Title: Caenorhabditis elegans sftb-2 PSP proline-rich domain-containing protein

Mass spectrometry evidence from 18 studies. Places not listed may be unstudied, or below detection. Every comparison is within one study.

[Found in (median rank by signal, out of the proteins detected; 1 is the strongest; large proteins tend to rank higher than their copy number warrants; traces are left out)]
whole animal; no. 1200 of 5000 (3 studies, 1200 to 1500)
gonad; no. 920 of 2500 (1 study)
whole organism; no. 1500 of 4500 (5 studies, 1300 to 2100)
embryo; no. 960 of 1900 (1 study)
young adult; no. 1700 of 5200 (2 studies, 1500 to 1900)
whole body; no. 2300 of 5100 (3 studies, 1100 to 2700)

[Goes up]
adult day 10 vs adult day 5 [single whole adult Caenorhabditis elegans worms]: 1.9× (n=10)
day 6 vs day 0, wild type [insoluble protein aggregates from Caenorhabditis elegans]: 1.8× (n=3)
added Hsp16.2 vs no added chaperone [insoluble fraction of lysate from non-synchronized hsp-17 deletion Caenorhabditis elegans heated at 37 °C]: 2.7× (n=4)

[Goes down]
adult day 5 vs adult day 1 [single whole adult Caenorhabditis elegans worms]: 1.6× (n=11)
daf-2(e1370) vs wild type, both at day 15 of adulthood [whole adult C. elegans worms]: 2.9× (n=4)

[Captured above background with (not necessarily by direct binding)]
UV-crosslinked vs non-crosslinked oligo(dT) capture, wild type [oligo(dT) pull-downs from young adult wild-type Caenorhabditis elegans worms]: quantified only in WT crosslinked (n=2)

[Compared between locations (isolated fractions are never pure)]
gonad vs intestine, single-worm tissue [Caenorhabditis elegans]: quantified only in gonad, 1 worm (n=6)
gonad vs intestine, tissue pooled from five worms [Caenorhabditis elegans]: 5× higher (n=4)
gonad vs intestine [Caenorhabditis elegans]: 13× higher (n=3)